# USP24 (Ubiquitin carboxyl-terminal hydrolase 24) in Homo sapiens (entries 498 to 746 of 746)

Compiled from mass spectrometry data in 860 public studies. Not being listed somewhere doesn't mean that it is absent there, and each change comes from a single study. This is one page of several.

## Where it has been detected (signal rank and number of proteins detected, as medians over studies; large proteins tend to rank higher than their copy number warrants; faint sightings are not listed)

breast | rank 3700 of 6600 (2 studies, 2700 to 4700)
iPSC-derived macrophages | rank 3900 of 7200 (2 studies, 3200 to 4600)
KURAMOCHI cells | rank 3300 of 5100 (1 study)
ES-2 cells | rank 3200 of 4800 (1 study)
lung adenocarcinoma cells | rank 3900 of 7100 (2 studies, 2900 to 4900)
neurons | rank 3500 of 5800 (1 study)
PNT1A cells | rank 3400 of 5300 (1 study)
transplanted colon organoids | rank 3200 of 4700 (1 study)
subcutaneous adipose tissue | rank 3200 of 4800 (2 studies, 2500 to 3900)
OV231 cells | rank 4000 of 7200 (1 study)
valve interstitial cells | rank 4100 of 7600 (1 study)
HFF-1 cells (Homo sapiens with Human betaherpesvirus 5) | rank 3400 of 5100 (1 study)
temporal cortex | rank 3300 of 4800 (2 studies, 2900 to 3700)
A375R cells | rank 3600 of 5600 (1 study)
OVSAHO cells | rank 3400 of 5000 (1 study)
cerebral cortex | rank 3700 of 6200 (2 studies, 3700 to 3800)
CD8+ CAR-T cells | rank 3800 of 6400 (1 study)
A549-ACE2 cells (Homo sapiens with Severe acute respiratory syndrome-related coronavirus) | rank 3600 of 5700 (1 study)
liver metastasis | rank 4000 of 7000 (1 study)
substantia nigra | rank 3500 of 5200 (1 study)
jejunal enteroids | rank 4000 of 6700 (1 study)
Capan-2 cells | rank 3400 of 4900 (1 study)
MAST109 cells | rank 4500 of 8700 (1 study)
interventricular septum | rank 3600 of 5400 (1 study)
microglia | rank 4300 of 7200 (1 study)
iPSC-derived midbrain dopaminergic neurons | rank 4100 of 6800 (2 studies, 3500 to 4800)
THP-1 macrophages | rank 3800 of 5600 (3 studies, 740 to 3900)
brain microvascular endothelial cells | rank 3700 of 5300 (3 studies, 2000 to 4000)
HCT-15 cells | rank 3700 of 5400 (1 study)
choroid plexus organoids | rank 4100 of 6300 (1 study)
induced hepatocytes | rank 3900 of 5900 (1 study)
germinal vesicle oocytes | rank 4000 of 6000 (1 study)
proximal tubular epithelial cells | rank 4200 of 6400 (1 study)
2-cell embryo | rank 4100 of 6100 (1 study)
jejunal mucosa | rank 4300 of 6400 (1 study)
MD55A3 cells | rank 4700 of 7700 (1 study)
IMR-90 cells | rank 4800 of 7500 (1 study)
thoracic aorta | rank 4600 of 6800 (1 study)

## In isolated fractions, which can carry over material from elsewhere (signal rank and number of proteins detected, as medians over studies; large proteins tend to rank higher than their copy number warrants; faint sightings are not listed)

virions (Zaire ebolavirus with Homo sapiens) | rank 210 of 3300 (1 study)
Huh7 cells, cytoplasm | rank 310 of 5700 (1 study)
breast fibroblasts, extracellular vesicles | rank 200 of 1100 (1 study)
plasma cells, cell surface | rank 390 of 3500 (1 study)
DiFi cells, extracellular nanoparticles | rank 270 of 1300 (1 study)
fibroblasts, cytosol | rank 630 of 6100 (1 study)
fibroblasts, cytosol (Homo sapiens with Murine respirovirus) | rank 650 of 5900 (1 study)
HEK293 cells, polysome fractions 9-10 | rank 500 of 2900 (1 study)
MDA-MB-231 cells, sheddome supernatant | rank 420 of 2100 (1 study)
SHEP21N cells, membranes | rank 570 of 3200 (1 study)
HEK293T cells, FUS droplets | rank 500 of 2400 (1 study)
K562 cells, NP-40-soluble fraction | rank 790 of 5400 (1 study)
H1299 cells, nuclear inclusions | rank 720 of 3300 (1 study)
Jurkat cells, extracellular vesicles | rank 820 of 4100 (2 studies, 590 to 1000)
metastatic melanoma tissue, extracellular vesicles | rank 1000 of 6000 (1 study)
HEK293 cells, cytosol | rank 900 of 3500 (1 study)
A549 cells, late endosomes (Homo sapiens with Influenza A virus) | rank 1600 of 7200 (1 study)
fibroblasts, organelles (Homo sapiens with Murine respirovirus) | rank 1500 of 6700 (1 study)
A549 cells, early endosomes (Homo sapiens with Influenza A virus) | rank 1600 of 7400 (1 study)
angular gyrus, sarkosyl-insoluble fraction | rank 1700 of 7500 (1 study)
fibroblasts, organelles | rank 1800 of 6700 (1 study)
cerebral cortex, synaptoneurosomes | rank 1600 of 5400 (1 study)

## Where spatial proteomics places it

cytosol | U2OS cells, NCI-H1975 cells, HEK293 cells, THP-1 cells, A549 cells

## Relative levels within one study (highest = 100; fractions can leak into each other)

HCC1187 cells 100, HCC70 cells 90, HCC1569 cells 77, BT-549 cells 76, down to MCF7 cells 50
HEL92.1.7 cells 100, ME-1 cells 75, SKM-1 cells 73, EOL-1 cells 71, down to SIG-M5 cells 35
COG-LL-355h cells 100, NALL-1 cells 83, P12-ICHIKAWA cells 83, MHH-CALL-4 cells 81, down to COG-LL-356h cells 53
KYSE-270 cells 100, COR-L24 cells 70, TT cells 56, SU.86.86 cells 49
HLF cells 100, PLC/PRF/5 cells 97, HuH-1 cells 77, HLE cells 73, down to SNU-182 cells 33
Jurkat cells 100, BLM cells 99, SK-MEL-147 cells 93, NCI-H1975 cells 92, down to MCF7 cells 50
Jurkat cells 100, GAMG cells 86, HEK293 cells 82, K562 cells 78, down to MCF7 cells 15
HLF cells 100, PLC/PRF/5 cells 97, HuH-1 cells 78, HLE cells 73, down to SNU-182 cells 33
fractions of neural stem cells: cytosol 100, whole 81, nucleus 27
MOLM-16 cells 100, K562 cells 61, NOMO-1 cells 46
fractions of MDA-MB-231 cells: small extracellular vesicles 100, blebbisomes 84, motile vesicles 84, large extracellular vesicles 49

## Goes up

TGS1 knockdown vs control shRNA, in human acute myeloid leukaemia cells: 1.5× (n=3)
bone marrow (immature) reticulocytes vs circulating reticulocytes, in human bone marrow reticulocytes vs human circulating reticulocytes isolated from peripheral blood: 2× (n=4)
BT-549 triple-negative breast cancer cells vs non-tumorigenic MCF-10A cells, in human BT-549 breast cancer cells vs human MCF-10A breast epithelial cells: 2.4× (n=9)
SARS-CoV-2 infection (24 h) vs mock, in human Calu-3 cells: 1.3× (n=3)
day 70 vs day 0 of differentiation, in human cerebral organoids derived from stem cells: 1.4× (n=4)
cortical organoids (BrainPhys medium) vs undifferentiated iPSCs, in 10-week cortical organoids differentiated from human induced pluripotent stem cells vs human induced pluripotent stem cells (UCLiOO017-A-1 line): 1.7× (n=3)
embryoid body differentiation vs undifferentiated stem cells, in embryoid bodies differentiated from human HS980 embryonic stem cells vs human HS980 embryonic stem cells: 1.4× (n=3)
neoplastic parenchyma vs histologically healthy acinar parenchyma, in microdissected parenchymal regions of pancreas from pancreatic ductal adenocarcinoma patients: 1.7× (n=9)
heat shock vs control, in crude chromatin fraction of human HEK293 cells: 1.5× (n=3)
AIFM1 knockout vs wild type, in AIFM1 complex size-exclusion fractions (100-200 kDa) of lysates from human HEK293T cells: quantified only in AIFM1 KO (n=4)
Ngn2-induced neurons (18 days) vs hiPSCs, in human hiPSC-derived Ngn2-induced neurons vs human hiPSCs: 1.6× (n=2)
day 15 vs day 9 of differentiation, in human iPSC-derived NGN2-induced glial-free excitatory neurons (igNeurons) differentiated from iPSCs: 1.6× (n=3)
day 17 of differentiation vs day 0, in human induced pluripotent stem cells differentiated into keratinocytes in culture: 1.7× (n=5)
day 28 of neuronal differentiation vs undifferentiated iPSCs, in human KOLF2.1J iPSCs differentiated into neurons in culture: 1.6× (n=5)
long-term estrogen-deprived (LTED) vs parental, both serum-starved and unstimulated, in human MCF7 breast cancer cells: 1.5× (n=3)
long-term estrogen-deprived (LTED) cells in their own estrogen-free medium vs parental cells in normal medium, in human MCF7 breast cancer cells: 1.5× (n=3)
long-term estrogen deprivation vs parental regular medium, in human MCF7 breast cancer cells: 1.6× (n=3)
MDA-MB-231 triple-negative breast cancer cells vs non-tumorigenic MCF-10A cells, in human MDA-MB-231 breast cancer cells vs human MCF-10A breast epithelial cells: 2.9× (n=9)
day 10 vs day 1 of differentiation, with IGF1, in primary human myotubes differentiated in culture from skeletal muscle myoblasts in serum-free medium: 1.5× (n=4)
STAU1 knockdown vs control, in human RD embryonal rhabdomyosarcoma cells: 1.6× (n=3)
2 days after wounding vs 1 day after wounding, in full-thickness skin biopsies from leg wounds of healthy older adults: 1.5× (n=14)
4 days vs 0 min of differentiation, in human pluripotent stem cells differentiating into cerebral organoids: 1.3× (n=4)
8 days vs 0 min of differentiation, in human pluripotent stem cells differentiating into cerebral organoids: 1.4× (n=4)

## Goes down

PTGES3 CRISPRi knockdown vs control sgRNA, in human 22Rv1 prostate cancer cells expressing CRISPRi: 2.1× (n=3)
EBV infection (2 days) vs uninfected, in primary B cells isolated from human peripheral blood and cultured: 1.5× (n=3)
EBV infection (4 days) vs uninfected, in primary B cells isolated from human peripheral blood and cultured: 2.3× (n=3)
EBV infection (7 days) vs uninfected, in primary B cells isolated from human peripheral blood and cultured: 3.1× (n=3)
EBV infection (14 days) vs uninfected, in primary B cells isolated from human peripheral blood and cultured: 3.5× (n=3)
EBV infection (28 days) vs uninfected, in primary B cells isolated from human peripheral blood and cultured: 3.4× (n=3)
differentiated glioma cells vs glioma stem-like cells, in conditioned medium of patient-derived human glioblastoma cell lines MGG4, MGG6 and MGG8: 6.8× (n=3)
indisulam (24 h) vs DMSO, in human HCT116 cells: 1.8× (n=6)
NDUFB10 knockout vs wild type, in human HEK293T cells: 1.6× (n=3)
narciclasine (24 h) vs DMSO, in human HMC3 microglial cells: 1.7× (n=3)
day 7 vs day 0 of differentiation, in human imBMEP-A immortalized bone marrow erythroid progenitor cells: 6.7× (n=8)
day 4 vs day 0 of neuronal differentiation, in H9 human embryonic stem cells differentiating into induced neurons by NGN2 induction: 1.4× (n=2)
day 6 vs day 0 of neuronal differentiation, in H9 human embryonic stem cells differentiating into induced neurons by NGN2 induction: 1.3× (n=2)
day 8 vs day 0 of neuronal differentiation, in H9 human embryonic stem cells differentiating into induced neurons by NGN2 induction: 1.3× (n=2)
day 7 of differentiation vs day 0 iPSCs, in human Ff-I01 iPSCs differentiated into hepatocyte-like cells in 2D culture: 2.4× (n=3)
day 9 of differentiation vs day 0 iPSCs, in human Ff-I01 iPSCs differentiated into hepatocyte-like cells in 2D culture: 2× (n=3)
day 11 of differentiation vs day 0 iPSCs, in human Ff-I01 iPSCs differentiated into hepatocyte-like cells in 2D culture: 1.8× (n=3)
day 13 of differentiation vs day 0 iPSCs, in human Ff-I01 iPSCs differentiated into hepatocyte-like cells in 2D culture: 1.9× (n=3); this study has 2 more such comparisons
Melbourne Medium vs conventional DMEM, both in 2D culture, in human MDA-MB-231 breast cancer cells: 1.5× (n=4)
500 nM brequinar (7 days) vs DMSO, in human PaTu-8902 pancreatic cancer cells: 1.4× (n=3)
MZ1-resistant vs parental, in human SUM159 breast cancer cells: 2.2× (n=4)
temozolomide for 6 days vs untreated, in human U251 glioblastoma cells under continuous temozolomide treatment: 1.7× (n=5)
TBXT-inhibiting DARPin D4 vs control DARPin E3_5, both with non-targeting sgRNA, in human UM-Chor1 chordoma cells expressing Cas9: 1.6× (n=3)
TBXT-inhibiting DARPin D4 vs control DARPin E3_5, both with IGFBP3 knockout, in human UM-Chor1 chordoma cells expressing Cas9: 1.6× (n=3)

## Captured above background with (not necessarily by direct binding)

FLAG-SPSB1 pull-down vs empty vector pull-down, in anti-FLAG pull-downs from human 293FT cells: quantified only in SPSB1 bait (n=4)
HA-Ub-PA probe pull-down vs no-probe control, in anti-HA pull-downs of lysate from human BT549 breast cancer cells: 16× (n=2)
HA-Ub-VME probe pull-down vs no-probe control, in anti-HA pull-downs of lysate from human BT549 breast cancer cells: 16× (n=2)
45S rRNA FISH+ labeling vs control, in streptavidin pull-downs of biotinylated proteins from fixed human cultured cells: 5.2× (n=3)
BirA-ADAR1 p110 EAA mutant vs BirA-GFP, untreated, in BioID proximity-labeling pull-downs from human Flp-In T-REx 293 cells: quantified only in p110 EAA untreated (n=3)
BirA-ADAR1 p110 EAA mutant vs BirA-GFP, both poly(I:C) treated, in BioID proximity-labeling pull-downs from human Flp-In T-REx 293 cells: quantified only in p110 EAA poly(I:C) (n=3)
miniTurbo-NEDD4-1 proximity labeling vs miniTurbo alone, in streptavidin pull-downs of biotinylated proteins from human T-REx Flp-In HEK293 cells expressing Flag-miniTurbo: 35× (n=2)
ubiquitin bait vs empty beads, in affinity enrichments from human HEK293 cell extracts: 1800× (n=3)
pS65-ubiquitin bait vs empty beads, in affinity enrichments from human HEK293 cell extracts: 210× (n=3)
non-hydrolyzable pS65-ubiquitin bait vs empty beads, in affinity enrichments from human HEK293 cell extracts: 410× (n=3)
BirA*-LSD1 pull-down vs BirA*-NLS, in streptavidin pull-downs from human HEK293T cells transiently expressing BirA* fusion proteins: 5.1× (n=3)
HDAC1-BirA* pull-down vs BirA*-NLS, in streptavidin pull-downs from human HEK293T cells transiently expressing BirA* fusion proteins: 4.3× (n=3)
BirA*-CoREST1 pull-down vs BirA*-NLS, in streptavidin pull-downs from human HEK293T cells transiently expressing BirA* fusion proteins: 5.4× (n=3)
BirA*-PHF21A pull-down vs BirA*-NLS, in streptavidin pull-downs from human HEK293T cells transiently expressing BirA* fusion proteins: 3× (n=3)
ubiquitin pull-down vs empty beads, in Strep-Tactin pull-downs from human HEK293T cell lysate: 4700× (n=3)
Strep-tagged ubiquitin pull-down vs empty beads, in Strep-Tactin pull-downs from human HEK293T whole cell extract: 110× (n=3)
APEX2-SEC13 vs APEX2 alone, in TECPR2 mutant cells, in human 293T cells expressing APEX2 alone or APEX2-tagged ER exit site components: quantified only in MUT SEC13 (n=4)
APEX2-SEC24A vs APEX2 alone, in TECPR2 mutant cells, in human 293T cells expressing APEX2 alone or APEX2-tagged ER exit site components: quantified only in MUT SEC24A (n=4)
ARL6IP1-FAM134B heterodimer (V1-ARL6IP1/V2-FAM134B) pull-down vs Venus control, in GFP-Trap pull-downs from human HEK293T cells transiently expressing split-Venus constructs: 2.1× (n=3)
FAM134C homodimer pull-down vs Venus fragments alone, in anti-GFP pull-downs from human HEK293T cells transiently expressing split-Venus fragments: quantified only in FAM134C homodimer (n=3)
FLAG-USP19 pull-down vs FLAG-MXRA8 pull-down, in anti-FLAG pull-downs from human HEK293T cells: 2.3× (n=4)
Flag-UBL3 pull-down vs Flag empty vector, in anti-FLAG pull-downs from human MDA-MB-231 cells: quantified only in Flag-UBL3 (n=3)
Flag-UBL3 pull-down vs Flag-UBL3 C113/114A mutant pull-down, in anti-FLAG pull-downs from human MDA-MB-231 cells: quantified only in Flag-UBL3 (n=3)
APEX2-CCNF biotinylation with biotin-phenol vs without biotin-phenol, in streptavidin pull-downs from human SH-SY5Y cells stably expressing myc-APEX2-CCNF: quantified only in with biotin-phenol (n=3)
HA-Ub-PA probe pull-down vs no-probe control, in anti-HA pull-downs from human SH-SY5Y neuroblastoma cell lysates: 29× (n=2)

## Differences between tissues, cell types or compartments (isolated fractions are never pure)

density fraction 4 (endo-lysosomal-enriched EVs) vs fraction 1 (plasma membrane-enriched EVs), in extracellular vesicles isolated by density gradient from postmortem brain tissue of individuals with Alzheimer's disease: 2.1× lower (n=8)
density fraction 8 vs fraction 1, in extracellular vesicles isolated by density gradient from postmortem brain tissue of individuals with Alzheimer's disease: 2.7× lower (n=5)
nucleus vs cytosol, resting cells, in Homo sapiens CD4+ T cells: 4.3× lower (n=3)
membrane/organelle fraction vs cytosol, resting cells, in Homo sapiens CD4+ T cells: 3.2× lower (n=3)
supermeres vs extracellular vesicle pellet, 2D culture, in conditioned medium of human DiFi colorectal cancer cells: quantified only in EV pellet 2D (n=3)
exomeres vs extracellular vesicle pellet, 3D culture, in conditioned medium of human DiFi colorectal cancer cells: 11× lower (n=3)
supermeres vs extracellular vesicle pellet, 3D culture, in conditioned medium of human DiFi colorectal cancer cells: quantified only in EV pellet 3D (n=3)
fibroblasts vs iPSCs, in Homo sapiens: 1.4× higher (n=3)
immortalized HCMEC/D3 cells vs primary HBMVEC, in Homo sapiens: 1.7× higher (n=3)
nuclear fraction vs cytoplasmic fraction, in Homo sapiens HEK293F cells: 2.3× lower (n=4)
microsomes vs cell lysate, in human HEK293T cells expressing cleavable epitope-tagged REEP5: 1.4× lower (n=3)
HT-29 cells vs iPSCs, in Homo sapiens: 1.4× higher (n=3)
nucleus vs whole cell input, in human neural stem cells: 2.9× lower (n=4)
nucleus vs cytosol, in human neural stem cells: 3.6× lower (n=4)
hSYN1::dTomato+ neurons vs SOX2::EGFP+ progenitors at day 40, in Homo sapiens: 1.3× lower (n=3)
RKO cells vs iPSCs, in Homo sapiens: 1.3× higher (n=3)
fibroblast-like synoviocytes vs mesenchymal stromal cells, in Homo sapiens: 2.2× higher (n=5)

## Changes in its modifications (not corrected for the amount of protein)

K1764 ubiquitination (GlyGly-Lys) (Q9UPU5): SARS-CoV-2 infection (24 h) vs mock, in human A549-ACE2 cells: 3.8× higher (n=4)
K2554 ubiquitylation (GlyGly on lysine) (Q9UPU5): atrial fibrillation vs sinus rhythm, in left atrial appendage tissue of patients undergoing cardiac valve surgery: 1.5× higher (n=3)
K421 ubiquitination (GlyGly-Lys) (Q9UPU5): SARS-CoV-2 infection (24 h) vs mock, in human A549-ACE2 cells: 2× higher (n=4)
K648 ubiquitination (GlyGly-Lys) (Q9UPU5): SARS-CoV-2 infection (24 h) vs mock, in human A549-ACE2 cells: 2.4× higher (n=4)
K648 ubiquitination (GlyGly on lysine) (Q9UPU5): serpinc1 overexpression vs control lentivirus, in human HepG2 cells stably transduced with lentivirus: 3.1× lower (n=3)
K656 ubiquitination (GlyGly-Lys) (Q9UPU5): SARS-CoV-2 infection (24 h) vs mock, in human A549-ACE2 cells: 2.4× higher (n=4)
S1132 phosphorylation (Q9UPU5): 10% serum (10 min) vs untreated, in human ML-1 cells: 13× higher (n=4)
S1141 phosphorylation (Q9UPU5): 10% serum (10 min) vs untreated, in human cardiac myocytes (HCM) in culture: 1.9× lower (n=4)
S1141 phosphorylation (Q9UPU5): Salmonella infection (30 min) vs uninfected, in human HCT116 cells: 2.1× lower (n=3)
S1141 phosphorylation (Q9UPU5): Salmonella infection for 2 h vs 30 min, in human HCT116 cells: 1.9× higher (n=3)
S1141 phosphorylation (Q9UPU5): USP7 inhibitor (2 h) vs untreated, in human retinal pigment epithelial cells: 1.4× lower (n=3)
S1141 phosphorylation (Q9UPU5): USP7 inhibitor (4 h) vs untreated, in human retinal pigment epithelial cells: 1.4× lower (n=2)
S1141 phosphorylation (Q9UPU5): okadaic acid vs untreated, in human retinal pigment epithelial cells: 1.7× lower (n=3)
S1141 phosphorylation (Q9UPU5): differentiated adipocytes (solvent) vs preadipocytes, in differentiated human SGBS adipocytes at day 12 vs human SGBS preadipocytes: 13× higher (n=4)
S1143 phosphorylation (Q9UPU5): DYRK1B-SFB overexpression (doxycycline, 36 h) vs DYRK1B control line, in human RPE1 epithelial cells: 1.4× lower (n=2)
S1285 phosphorylation (Q9UPU5): okadaic acid vs untreated, in human retinal pigment epithelial cells: 1.6× higher (n=3)
S1299 phosphorylation (Q9UPU5): monkeypox virus infection (24 h) vs mock, in human foreskin fibroblast HFF-1 cells: 1.8× higher (n=5)
S1299 phosphorylation (Q9UPU5): cisplatin for 24 h vs untreated, V5 control cells, in human OVCAR5 ovarian cancer cells: 3.1× lower (n=4)
S1299 phosphorylation (Q9UPU5): cisplatin for 24 h vs untreated, V5-CT45 cells, in human OVCAR5 ovarian cancer cells: 2.5× lower (n=4)
S1299 phosphorylation (Q9UPU5): lipid-tethered Siglec-9 glycopolypeptide vs vehicle, both with LPS for 5 min, in CMAS knockout THP-1 macrophages stimulated with LPS: 1.3× higher (n=3)
S1301 phosphorylation (Q9UPU5): MRTX1257 (24 h) vs DMSO, in human NCI-H358 lung cancer cells: 1.6× lower (n=4)
S1305 phosphorylation (Q9UPU5): 10% serum (10 min) vs untreated, in human HepG2 cells: 2.2× higher (n=4)
S1371 phosphorylation (Q9UPU5): 10% serum (10 min) vs untreated, in human HepG2 cells: 5.9× higher (n=4)
S1371 phosphorylation (Q9UPU5): additional 10% serum (10 min) vs untreated, in human SU-DHL-4 cells: 2.3× higher (n=4)
S1372 phosphorylation (Q9UPU5): 10% serum (10 min) vs untreated, in human HepG2 cells: 69× higher (n=4)
S1372 phosphorylation (Q9UPU5): cisplatin for 24 h vs untreated, V5 control cells, in human OVCAR5 ovarian cancer cells: 1.8× higher (n=4)
S1375 phosphorylation (Q9UPU5): cisplatin for 24 h vs untreated, V5-CT45 cells, in human OVCAR5 ovarian cancer cells: quantified only in CT45 cisplatin 24h (n=4)
S1398 phosphorylation (Q9UPU5): DYRK1B-SFB overexpression (doxycycline, 36 h) vs DYRK1B control line, in human RPE1 epithelial cells: 2.7× higher (n=2)
S1612 phosphorylation (Q9UPU5): LB-100 (4 µM, 12 h) vs untreated, in human SW-480 colorectal adenocarcinoma cells: 1.8× higher (n=4)
S1943 phosphorylation (Q9UPU5): CT45 siRNA vs control siRNA, carboplatin, in human 59M ovarian cancer cells: 2.6× lower (n=4)
S1943 phosphorylation (Q9UPU5): MRTX1257 (24 h) vs DMSO, in human NCI-H358 lung cancer cells: 1.3× lower (n=4)
S1943 phosphorylation (Q9UPU5): MRTX1257 (24 h) vs DMSO, in human MIA PaCa-2 pancreatic cancer cells: 1.5× lower (n=4)
S1943 phosphorylation (Q9UPU5): cisplatin for 24 h vs untreated, V5-CT45 cells, in human OVCAR5 ovarian cancer cells: 1.8× lower (n=4)
S1943 phosphorylation (Q9UPU5): vvDD-IL2 vaccinia virus infection vs mock, in human PANC-1 pancreatic carcinoma cells: 1.4× lower (n=4)
S1943 phosphorylation (Q9UPU5): okadaic acid vs untreated, in human retinal pigment epithelial cells: 1.5× lower (n=3)
S1943 phosphorylation (Q9UPU5): DYRK1B-SFB overexpression (doxycycline, 36 h) vs DYRK1B control line, in human RPE1 epithelial cells: 2× lower (n=2)
S1943 phosphorylation (Q9UPU5): DYRK1A(WT)-SFB overexpression vs parental, in human RPE-1 retinal pigment epithelial cells: 1.7× lower (n=4)
S1943 phosphorylation (Q9UPU5): kinase-dead DYRK1A(K188R)-SFB vs wild-type DYRK1A-SFB overexpression, in human RPE-1 retinal pigment epithelial cells: 1.6× higher (n=4)
S1943 phosphorylation (Q9UPU5): MRTX1257 (24 h) vs DMSO, in human SW837 colorectal cancer cells: 1.6× lower (n=4)
S2047 phosphorylation (Q9UPU5): CT45 siRNA vs control siRNA, carboplatin, in human 59M ovarian cancer cells: 1.8× lower (n=4)
S2047 phosphorylation (Q9UPU5): CRP-XL (10 µg/ml, 5 min) vs resting, in washed blood platelets from healthy adult volunteers: 1.4× lower (n=5)
S2047 phosphorylation (Q9UPU5): cisplatin for 24 h vs untreated, V5-CT45 cells, in human OVCAR5 ovarian cancer cells: 1.7× lower (n=4)
S2047 phosphorylation (Q9UPU5): vvDD-IL2 vaccinia virus infection vs mock, in human PANC-1 pancreatic carcinoma cells: 1.6× lower (n=4)
S2047 phosphorylation (Q9UPU5): 2 µM rosiglitazone vs solvent control, in differentiated human SGBS adipocytes at day 12: 3.2× higher (n=4)
S2047 phosphorylation (Q9UPU5): differentiated adipocytes (solvent) vs preadipocytes, in differentiated human SGBS adipocytes at day 12 vs human SGBS preadipocytes: 1.8× lower (n=4)
S2047 phosphorylation (Q9UPU5): 4 days vs 0 min of differentiation, in human pluripotent stem cells differentiating into cerebral organoids: 1.4× higher (n=4)
S2047 phosphorylation (Q9UPU5): 8 days vs 0 min of differentiation, in human pluripotent stem cells differentiating into cerebral organoids: 1.5× higher (n=4)
S2077 phosphorylation (Q9UPU5): HBSS starvation (1 h) vs fed DMEM, in human A549 cells: 2.2× higher (n=6)
S2077 phosphorylation (Q9UPU5): SARS-CoV-2 infection (24 h) vs mock, in human A549-ACE2 cells: 5× lower (n=3)
S2077 phosphorylation (Q9UPU5): 10% serum (10 min) vs untreated, in human BT-474 cells: 1.8× higher (n=4)
S2077 phosphorylation (Q9UPU5): 10% serum (10 min) vs untreated, in human HaCaT cells: 2.9× higher (n=4)
S2077 phosphorylation (Q9UPU5): 10% serum (10 min) vs untreated, in human ML-1 cells: 1.5× higher (n=4)
S2077 phosphorylation (Q9UPU5): IGF-1 (10 nM, 15 min) vs unstimulated, in human SH-SY5Y neuroblastoma cells, serum-starved for 4 h: 1.6× higher (n=6)
S2077 phosphorylation (Q9UPU5): 1Ins analog (10 nM, 15 min) vs unstimulated, in human SH-SY5Y neuroblastoma cells, serum-starved for 4 h: 1.6× higher (n=6)
S2077 phosphorylation (Q9UPU5): LB-100 (4 µM, 12 h) vs untreated, in human SW-480 colorectal adenocarcinoma cells: 1.7× lower (n=4)
S2561 phosphorylation (Q9UPU5): 10% serum (10 min) vs untreated, in human HaCaT cells: 1.9× higher (n=4)
S2561 phosphorylation (Q9UPU5): cisplatin for 24 h vs untreated, V5 control cells, in human OVCAR5 ovarian cancer cells: 2× lower (n=4)
S2561 phosphorylation (Q9UPU5): cisplatin for 24 h vs untreated, V5-CT45 cells, in human OVCAR5 ovarian cancer cells: 2.9× lower (n=4)
S2561 phosphorylation (Q9UPU5): 2 µM rosiglitazone vs solvent control, in differentiated human SGBS adipocytes at day 12: 3.5× higher (n=4)
S2561 phosphorylation (Q9UPU5): 1Ins analog (10 nM, 15 min) vs unstimulated, in human SH-SY5Y neuroblastoma cells, serum-starved for 4 h: 1.8× higher (n=6)
S2561 phosphorylation (Q9UPU5): SCF (8 min) vs untreated, in human skin-derived mast cells cultured from skin: 3× higher (n=3)
S2561 phosphorylation (Q9UPU5): additional 10% serum (10 min) vs untreated, in human SU-DHL-4 cells: 1.5× higher (n=4)
S2561 phosphorylation (Q9UPU5): MRTX1257 (24 h) vs DMSO, in human SW837 colorectal cancer cells: 1.5× lower (n=4)
S2602 and/or S2604 phosphorylation (Q9UPU5): 2 µM rosiglitazone vs solvent control, in differentiated human SGBS adipocytes at day 12: 1.7× higher (n=4)
S2604 phosphorylation (Q9UPU5): orthochromatic stage vs polychromatophilic stage, in FACS-sorted erythroid cells from in vitro differentiation of human CD34+ hematopoietic stem and progenitor cells: 2.1× higher (n=4)
S2604 phosphorylation (Q9UPU5): DYRK1A(WT)-SFB overexpression vs parental, in human RPE-1 retinal pigment epithelial cells: 1.9× higher (n=4)
S2604 phosphorylation (Q9UPU5): kinase-dead DYRK1A(K188R)-SFB vs wild-type DYRK1A-SFB overexpression, in human RPE-1 retinal pigment epithelial cells: 2.3× lower (n=4)
S2604 phosphorylation (Q9UPU5): LB-100 (4 µM, 12 h) vs untreated, in human SW-480 colorectal adenocarcinoma cells: 1.6× higher (n=4)
S63 phosphorylation (Q9UPU5): 10% serum (10 min) vs untreated, in human cardiac myocytes (HCM) in culture: 3.5× higher (n=4)
S84 phosphorylation (Q9UPU5): cisplatin for 24 h vs untreated, V5-CT45 cells, in human OVCAR5 ovarian cancer cells: quantified only in CT45 cisplatin 24h (n=4)
S84 phosphorylation (Q9UPU5): vvDD-IL2 vaccinia virus infection vs mock, in human PANC-1 pancreatic carcinoma cells: 2.6× higher (n=4)
S84 phosphorylation (Q9UPU5): okadaic acid vs untreated, in human retinal pigment epithelial cells: 2.9× higher (n=3)
S88 phosphorylation (Q9UPU5): 10% serum (10 min) vs untreated, in human cardiac myocytes (HCM) in culture: 140× higher (n=4)
S88 phosphorylation (Q9UPU5): 10% serum (10 min) vs untreated, in human ML-1 cells: 20× higher (n=4)
S88 phosphorylation (Q9UPU5): cisplatin for 24 h vs untreated, V5-CT45 cells, in human OVCAR5 ovarian cancer cells: quantified only in CT45 cisplatin 24h (n=4)
S88 phosphorylation (Q9UPU5): SCF (30 min) vs untreated, in human skin-derived mast cells cultured from skin: quantified only in SCF 30 min (n=3)
S88 phosphorylation (Q9UPU5): SCF (30 min) vs untreated, in human skin-derived mast cells cultured from foreskin tissue: quantified only in SCF 30 min (n=3)
T1289 phosphorylation (Q9UPU5): 30 min anti-IgM stimulation vs unstimulated, both with DMSO solvent, in human BL-2 Burkitt lymphoma cells: 1.3× lower (n=2)
T1289 phosphorylation (Q9UPU5): vvDD-IL2 vaccinia virus infection vs mock, in human PANC-1 pancreatic carcinoma cells: 1.5× lower (n=4)
T2565 phosphorylation (Q9UPU5): 2 µM rosiglitazone vs solvent control, in differentiated human SGBS adipocytes at day 12: 2.3× higher (n=4)
T2565 phosphorylation (Q9UPU5): MRTX1257 (24 h) vs DMSO, in human SW837 colorectal cancer cells: 1.5× lower (n=4)
Y2024 phosphorylation (Q9UPU5): 30 min anti-IgM stimulation vs unstimulated, both with DMSO solvent, in human BL-2 Burkitt lymphoma cells: 2.1× higher (n=2)
Y2024 phosphotyrosine (Q9UPU5): CRP-XL (10 µg/ml, 5 min) vs resting, in washed blood platelets from healthy adult volunteers: 1.6× higher (n=5)
Y2024 phosphotyrosine (Q9UPU5): BTK L528W vs wild-type BTK, both DMSO-treated, in human TMD8 lymphoma cells expressing BTK: 1.4× higher (n=2)
Y2024 phosphotyrosine (Q9UPU5): pirtobrutinib vs DMSO in wild-type BTK cells, in human TMD8 lymphoma cells expressing BTK: 1.3× higher (n=2)
Y2024 phosphotyrosine (Q9UPU5): pirtobrutinib vs DMSO in BTK L528W cells, in human TMD8 lymphoma cells expressing BTK: 1.3× higher (n=3)
Y916 phosphorylation (Q9UPU5): 10% serum (10 min) vs untreated, in human BT-474 cells: 9.7× lower (n=4)
Y916 phosphorylation (Q9UPU5): 10% serum (10 min) vs untreated, in human HaCaT cells: 2× lower (n=4)